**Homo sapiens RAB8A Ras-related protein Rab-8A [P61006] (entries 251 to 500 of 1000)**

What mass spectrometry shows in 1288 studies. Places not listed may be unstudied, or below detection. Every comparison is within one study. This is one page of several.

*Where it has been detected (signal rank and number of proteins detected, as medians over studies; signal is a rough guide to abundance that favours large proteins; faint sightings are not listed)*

- RD cells  rank 1700 of 7700 (2 studies, 1300 to 2000)
- KMS-34 cells  rank 1300 of 4700 (1 study)
- SK-N-BE(2) cells  rank 1500 of 6600 (2 studies, 1000 to 2000)
- HFF-1 cells  rank 1300 of 4700 (4 studies, 1100 to 2200)
- ovarian tumor  rank 1600 of 7300 (3 studies, 950 to 2100)
- HEK293 Flp-In cells  rank 1800 of 8400 (1 study)
- lymphoblastoid cells  rank 1100 of 3600 (2 studies, 1000 to 1300)
- low-density neutrophils  rank 1100 of 3200 (1 study)
- NUGC-4 cells  rank 920 of 2300 (1 study)
- cultured cancer cells  rank 1800 of 8300 (1 study)
- distal colon  rank 760 of 1600 (1 study)
- kidney endothelial cells  rank 1800 of 8500 (1 study)
- colon submucosa/wall  rank 1100 of 3000 (1 study)
- UM-UC-3 cells  rank 1200 of 4100 (2 studies, 1200 to 1300)
- aortic endothelial cells  rank 1500 of 6100 (2 studies, 1300 to 1700)
- THP-1 macrophages  rank 1300 of 4800 (8 studies, middle half 1000 to 2100)
- BT-20 cells  rank 1500 of 6000 (2 studies, 1300 to 1700)
- sonicate fluid  rank 1000 of 2700 (1 study)
- induced pluripotent stem cells  rank 1700 of 7300 (17 studies, middle half 1500 to 2600)
- GAMG cells  rank 1600 of 7000 (2 studies, 1200 to 2000)
- gingival epithelial cells  rank 660 of 1100 (1 study)
- OPM-2 cells  rank 1800 of 8100 (1 study)
- carotid atherosclerotic plaque  rank 1100 of 3000 (2 studies, 890 to 1300)
- T24 cells  rank 1600 of 6400 (2 studies, 1000 to 2100)
- iPSC-derived midbrain progenitor cells  rank 1600 of 6700 (1 study)
- NLF cells  rank 1200 of 3600 (1 study)
- MDA-MB-231 cells  rank 1300 of 4700 (33 studies, middle half 940 to 1700)
- SK-MEL-28 cells  rank 1600 of 7000 (2 studies, 1000 to 2200)
- HFF-1 cells (Homo sapiens with Human betaherpesvirus 5)  rank 1400 of 5100 (1 study)
- ascending colon  rank 930 of 2300 (1 study)
- LX-2 cells  rank 1700 of 7300 (2 studies, 1400 to 1900)
- SK-OV-3 cells  rank 1300 of 4400 (4 studies, 200 to 3400)
- MDA-MB-415 cells  rank 1300 of 4000 (1 study)
- HT-1080 cells  rank 1400 of 5000 (5 studies, 450 to 4000)
- MKN45 cells  rank 980 of 2400 (1 study)
- proximal colon  rank 780 of 1600 (1 study)
- liver  rank 1400 of 4700 (19 studies, middle half 1100 to 1600)
- C1R cells  rank 940 of 2200 (1 study)
- CuFi-5 cells  rank 1200 of 3700 (1 study)
- U-87 MG cells  rank 1700 of 7400 (3 studies, 520 to 2400)
- hepatocyte spheroids  rank 1200 of 3400 (2 studies)
- trophectoderm-like cells  rank 1900 of 8600 (1 study)
- LP-1 cells  rank 1800 of 8100 (1 study)
- urothelial cells  rank 1700 of 7500 (1 study)
- OCI-Ly1 cells  rank 1800 of 7900 (1 study)
- thoracic aorta  rank 1700 of 6800 (1 study)
- THP-1 cells  rank 1400 of 4800 (17 studies, middle half 1200 to 1900)
- HPAF-II cells  rank 1400 of 4900 (1 study)
- QH cells  rank 1200 of 3500 (1 study)
- induced regulatory T cells  rank 1200 of 3500 (1 study)
- urothelial cells (Homo sapiens with BK polyomavirus)  rank 1800 of 7500 (1 study)
- reticulocytes  rank 690 of 1200 (1 study)
- tumor  rank 1600 of 6200 (1 study)
- circulating osteoprogenitor cells  rank 1100 of 2900 (1 study)
- double-positive cells  rank 1500 of 5800 (1 study)
- AML blasts  rank 1400 of 5000 (1 study)
- colorectal cancer organoids  rank 1600 of 6200 (3 studies, 1500 to 2600)
- A375R cells  rank 1500 of 5600 (1 study)
- A375 cells  rank 1600 of 5900 (14 studies, middle half 1300 to 2100)
- bronchial epithelial cells (Homo sapiens with Severe acute respiratory syndrome coronavirus 2)  rank 1500 of 5400 (1 study)
- ERα-CALUX cells  rank 1400 of 4700 (1 study)
- prostate cancer cells  rank 1900 of 8400 (2 studies, 1700 to 2000)
- TT cells  rank 1900 of 8100 (1 study)
- high-grade glioma  rank 1400 of 4600 (1 study)
- brainstem  rank 1300 of 4000 (1 study)
- T2 cells  rank 1400 of 4700 (1 study)
- limbal epithelial stem cells  rank 1300 of 4100 (1 study)
- A2780 cells  rank 1800 of 7600 (2 studies, 720 to 2900)
- telencephalic organoids  rank 1600 of 5900 (1 study)
- blood plasma  rank 700 of 1100 (2 studies, 690 to 700)
- colorectal tumor  rank 1300 of 4000 (5 studies, 730 to 1800)
- HCT116 cells  rank 1600 of 5600 (30 studies, middle half 1300 to 2000)
- A673 cells  rank 1600 of 5900 (2 studies, 220 to 3000)
- pancreatic stellate cells  rank 1400 of 4200 (1 study)
- Huh7 cells  rank 1800 of 7000 (12 studies, middle half 1200 to 2400)
- SCC61 cells  rank 1200 of 3300 (1 study)
- kidney  rank 1300 of 3600 (6 studies, 110 to 2200)
- PC-3 cells  rank 1600 of 5800 (8 studies, middle half 1300 to 1800)
- bronchial epithelial cells (Homo sapiens with Severe acute respiratory syndrome-related coronavirus)  rank 1600 of 5400 (1 study)
- conventional CD4+ T cells  rank 1200 of 3000 (1 study)
- HEK293T cells  rank 1500 of 5400 (44 studies, middle half 1300 to 2200)
- gingival crevicular fluid (Homo sapiens with microbial community)  rank 1000 of 2500 (1 study)
- OECM-1 cells  rank 1700 of 6700 (1 study)
- SW1990 cells  rank 1800 of 7000 (1 study)
- MDA-MB-231-LM2 cells  rank 1600 of 5600 (1 study)
- cardiac endothelial cells  rank 2000 of 8400 (1 study)
- Calu-3 cells  rank 1800 of 7400 (2 studies, 1800 to 1900)
- RERF-LC-KJ cells  rank 1200 of 3300 (1 study)
- Calu-3 cells (Homo sapiens with Severe acute respiratory syndrome coronavirus 2)  rank 1800 of 7400 (4 studies, 1500 to 2100)
- VL-17A cells  rank 1700 of 6100 (1 study)
- KGN cells  rank 1400 of 4100 (3 studies, 1200 to 1500)
- Panc 10.05 cells  rank 1600 of 5500 (1 study)
- hESC-derived organoids  rank 1800 of 7200 (1 study)
- K029A cells  rank 1800 of 6600 (1 study)
- HBLAK cells  rank 1100 of 2400 (1 study)
- temporal cortex  rank 1500 of 4800 (2 studies, 1000 to 2000)
- LNCaP cells  rank 1700 of 6000 (7 studies, 880 to 2500)
- SCC-25 cells  rank 1200 of 3300 (1 study)
- skin-derived mast cells  rank 1400 of 4100 (1 study)
- H441 cells  rank 1900 of 7600 (3 studies, 27 to 2500)
- AGS cells  rank 1600 of 5300 (3 studies, 1500 to 3200)
- thrombus  rank 920 of 1800 (2 studies, 470 to 1400)
- frontal cortex  rank 1600 of 5300 (2 studies, 160 to 3000)
- induced hepatocytes  rank 1700 of 5900 (1 study)
- LNCaP AI cells  rank 1800 of 6700 (1 study)
- OMM2.3 cells  rank 1300 of 3300 (1 study)
- ileum  rank 1300 of 3500 (1 study)
- choroid plexus organoids  rank 1800 of 6300 (1 study)
- Burkitt lymphoma tumor  rank 1500 of 4900 (1 study)
- meningioma  rank 1000 of 2100 (1 study)
- colon mucosa  rank 1400 of 3700 (4 studies, 1200 to 1600)
- LS1034 cells  rank 2000 of 7900 (1 study)
- 293T cells  rank 1600 of 5400 (2 studies, 1500 to 1700)
- keratinocytes  rank 1400 of 4100 (6 studies, 640 to 2300)
- rectal cancer  rank 1400 of 4000 (1 study)
- H1299 cells  rank 1900 of 7300 (3 studies, 1700 to 2400)
- RPMI-8226 cells  rank 1700 of 6200 (2 studies, 1100 to 2400)
- COR-L24 cells  rank 2000 of 8500 (1 study)
- DKFZ-BT66 cells  rank 1700 of 5700 (1 study)
- hematopoietic stem cells  rank 1300 of 3500 (1 study)
- peripheral blood leukocytes  rank 1400 of 4100 (1 study)
- hepatic progenitor cells  rank 1300 of 3400 (1 study)
- A549 cells (Homo sapiens with Influenza B virus)  rank 1600 of 5300 (1 study)
- myoblasts (Homo sapiens with Zika virus)  rank 1300 of 3300 (1 study)
- prostate tumor xenograft  rank 860 of 1500 (1 study)
- adipocytes  rank 1400 of 3700 (2 studies, 1200 to 1500)
- DLD-1 cells  rank 1500 of 4600 (7 studies, 950 to 2200)
- esophagus  rank 1700 of 5900 (2 studies, 1100 to 2300)
- colon  rank 1500 of 4400 (7 studies, 430 to 2400)
- CD34+ bone marrow cells  rank 1400 of 4100 (1 study)
- MOLT-4 cells  rank 1700 of 5600 (2 studies, 1000 to 2300)
- Kasumi-1 cells  rank 1500 of 4500 (3 studies, 1500 to 2700)
- fibroblasts (Homo sapiens with human cytomegalovirus)  rank 1800 of 6600 (1 study)
- mitral valve  rank 1200 of 3000 (1 study)
- naive T cells  rank 1700 of 5400 (1 study)
- KM12 cells  rank 1700 of 5500 (2 studies, 590 to 2800)
- drain fluid  rank 870 of 1500 (1 study)
- glioma stem cells  rank 1900 of 7000 (3 studies, 1300 to 2900)
- bone marrow mesenchymal stromal cells  rank 1600 of 4800 (2 studies, 1100 to 2000)
- MUTZ-3 cells  rank 1500 of 4200 (1 study)
- A549 cells (Homo sapiens with Severe acute respiratory syndrome coronavirus 2)  rank 1500 of 4500 (3 studies, 1100 to 2300)
- teratoma  rank 1300 of 3400 (1 study)
- frontal lobe  rank 1200 of 3000 (1 study)
- THP-1 cells (Homo sapiens with Mycobacterium marinum)  rank 1300 of 3100 (1 study)
- kidney cortex  rank 1600 of 4600 (2 studies, 1400 to 1700)
- A549 cells (Homo sapiens with Human adenovirus C serotype 5)  rank 1700 of 5600 (1 study)
- lung  rank 1300 of 3400 (9 studies, middle half 990 to 1600)
- HAP1 cells  rank 1900 of 7000 (10 studies, middle half 1500 to 2500)
- HGEK-16 gingival keratinocytes (Homo sapiens with Aggregatibacter actinomycetemcomitans)  rank 1300 of 3300 (1 study)
- cerebellar cortex  rank 890 of 1500 (1 study)
- SH-SY5Y cells  rank 2000 of 7500 (13 studies, middle half 1100 to 2700)
- surgical drain fluid  rank 950 of 1700 (1 study)
- diffuse intrinsic pontine glioma cells  rank 1200 of 2600 (1 study)
- SKOV3-IP1 cells  rank 1800 of 6300 (1 study)
- C-28/I2 cells  rank 1400 of 3800 (1 study)
- meninges  rank 1100 of 2400 (1 study)
- LM3 cells  rank 1700 of 5300 (1 study)
- Huh7 xenograft tumor (Homo sapiens with Mus musculus)  rank 1500 of 4400 (1 study)
- HT-29 cells  rank 2000 of 7100 (6 studies, 1000 to 2700)
- monocyte-derived mature dendritic cells (Homo sapiens with Human alphaherpesvirus 2)  rank 1400 of 3900 (1 study)
- HUVEC-CS cells  rank 1800 of 5900 (1 study)
- skin fibroblasts  rank 1500 of 4100 (8 studies, middle half 1100 to 1800)
- myoblasts  rank 1200 of 2700 (2 studies, 1100 to 1300)
- BT-549 cells  rank 1800 of 5900 (4 studies, 1300 to 2200)
- A549-ACE2 cells (Homo sapiens with Severe acute respiratory syndrome coronavirus 2)  rank 1800 of 5700 (3 studies, 930 to 1900)
- intervertebral disc (Homo sapiens with Mycobacterium tuberculosis)  rank 870 of 1400 (1 study)
- BJ-5ta cells  rank 1900 of 6400 (1 study)
- skin tumor  rank 1900 of 6500 (1 study)
- lymphoma cell lines  rank 2200 of 9100 (1 study)
- ovarian carcinoma  rank 1600 of 4400 (1 study)
- bronchial epithelial cells  rank 1400 of 3700 (3 studies, 880 to 1500)
- SaOS-2 cells  rank 2000 of 7000 (1 study)
- myospheres  rank 1200 of 2500 (1 study)
- PeTa cells  rank 1400 of 3700 (1 study)
- BT12 cells  rank 1100 of 2400 (1 study)
- olfactory mucosa  rank 1400 of 3300 (1 study)
- Huh7 cells (Homo sapiens with Zika virus)  rank 1000 of 1800 (1 study)
- oral squamous cell carcinoma  rank 1600 of 4600 (1 study)
- intervertebral disc  rank 890 of 1400 (1 study)
- OVCAR-3 cells  rank 2200 of 8700 (2 studies, 1200 to 3300)
- A549-ACE2 cells (Homo sapiens with Severe acute respiratory syndrome-related coronavirus)  rank 1800 of 5700 (1 study)
- intestinal epithelial cell monolayers  rank 1800 of 5500 (1 study)
- brown adipocytes  rank 1300 of 3100 (1 study)
- pluripotent stem cells  rank 1800 of 5600 (1 study)
- NCI-H838 cells  rank 1300 of 3100 (1 study)
- Huh1 cells  rank 1800 of 5900 (2 studies, 940 to 2700)
- enteroids  rank 1900 of 6300 (1 study)
- differentiated neural progenitor cells  rank 1800 of 5900 (1 study)
- H4 neuroglioma cells  rank 1400 of 3500 (1 study)
- JeKo-1 cells  rank 1800 of 5500 (1 study)
- 1411H cells  rank 1100 of 2100 (1 study)
- HepG2 cells  rank 1900 of 6000 (20 studies, middle half 1500 to 2400)
- A549-ACE2 cells  rank 1800 of 5700 (3 studies, 870 to 1900)
- Ewing sarcoma cells  rank 2100 of 7300 (1 study)
- hCMEC/D3 cells  rank 1800 of 5500 (2 studies)
- cytotrophoblast progenitor cells  rank 1300 of 2900 (1 study)
- cerebellum  rank 1500 of 3700 (4 studies, 180 to 2200)
- bone marrow reticulocytes  rank 1000 of 1700 (1 study)
- pluripotent stem cell-derived neurons  rank 1600 of 4100 (1 study)
- LOUCY cells  rank 1500 of 3600 (1 study)
- RKO cells  rank 1800 of 5600 (8 studies, middle half 1400 to 2100)
- olfactory bulb  rank 1400 of 3300 (1 study)
- iPSC-derived retinal pigment epithelium  rank 2100 of 7600 (1 study)
- HGEK-16 gingival keratinocytes  rank 1400 of 3100 (1 study)
- OE33 cells  rank 1700 of 4600 (2 studies, 1300 to 2100)
- iPSC-derived neurons  rank 2000 of 6600 (5 studies, 1400 to 2300)
- U2OS cells  rank 1800 of 5200 (16 studies, middle half 1600 to 2400)
- neurons  rank 1900 of 5800 (1 study)
- thymus  rank 1400 of 3100 (1 study)
- SNU-387 cells  rank 2000 of 6300 (2 studies, 1900 to 2100)
- esophageal epithelium  rank 1200 of 2500 (1 study)
- SK-N-BE(2)-C cells  rank 1700 of 4700 (1 study)
- HK-2 cells (Homo sapiens with Severe acute respiratory syndrome coronavirus 2)  rank 1700 of 4300 (1 study)
- A549 cells  rank 2000 of 6300 (27 studies, middle half 1100 to 2300)
- T47D cells  rank 1700 of 4800 (7 studies, 1100 to 2400)
- Ishikawa cells  rank 1800 of 5400 (2 studies, 1300 to 2400)
- myotubes  rank 1300 of 2500 (3 studies, 1100 to 1800)
- memory T cells  rank 1900 of 5500 (1 study)
- ABC-1 cells  rank 1500 of 3300 (1 study)
- synovial fibroblasts  rank 2000 of 6000 (1 study)
- testis  rank 1600 of 3900 (2 studies, 1000 to 2100)
- endothelial cells  rank 1700 of 4300 (1 study)
- pancreatic tumor epithelium  rank 1400 of 3200 (1 study)
- ChiPS4 cells  rank 1600 of 3900 (1 study)
- SK-N-BE(2) cells (Homo sapiens with Human alphaherpesvirus 3)  rank 1900 of 5600 (1 study)
- SiHa cells (Homo sapiens with Human papillomavirus type 16)  rank 1600 of 3900 (1 study)
- WaGa cells (Homo sapiens with Merkel cell polyomavirus)  rank 1600 of 4200 (1 study)
- skeletal muscle myotubes  rank 1500 of 3400 (2 studies, 1400 to 1600)
- NT2-D1 cells  rank 1800 of 4800 (1 study)
- cardiac organoids  rank 1800 of 5000 (2 studies)
- urothelial tumor cells  rank 1600 of 3700 (1 study)
- femoral artery  rank 1600 of 3600 (1 study)
- lung tumor  rank 1800 of 4700 (5 studies, 1400 to 2300)
- umbilical cord blood  rank 1200 of 2200 (1 study)
- Panc-1 cells  rank 2100 of 6600 (5 studies, 1300 to 2800)
- BeWo b30 cells  rank 1600 of 4000 (1 study)
- iPSC-derived cardiomyocytes  rank 2000 of 6000 (7 studies, 1600 to 3500)
- SUP-T1 cells  rank 1300 of 2700 (2 studies)
- JSQ-3 cells  rank 1500 of 3300 (1 study)
- WM239A cells  rank 2200 of 7200 (1 study)
- glioblastoma stem cells  rank 1400 of 2900 (2 studies, 850 to 2000)
- iPSC-derived dopaminergic neurons  rank 2400 of 8800 (1 study)
- Huh7 cells (Homo sapiens with Dengue virus)  rank 1100 of 1800 (1 study)
- MCF10A cells  rank 2100 of 6300 (7 studies, 1400 to 4100)
- subcutaneous adipose tissue  rank 1600 of 3900 (2 studies, 1400 to 1900)
- urothelial tumoroids  rank 1600 of 3800 (1 study)
- WI-38 cells  rank 1300 of 2500 (1 study)
- SiHa cells  rank 990 of 1400 (1 study)
- bone marrow stromal cells  rank 1000 of 1600 (1 study)
- HGEK-16 gingival keratinocytes (Homo sapiens with Aggregatibacter aphrophilus with Aggregatibacter actinomycetemcomitans)  rank 1500 of 3300 (1 study)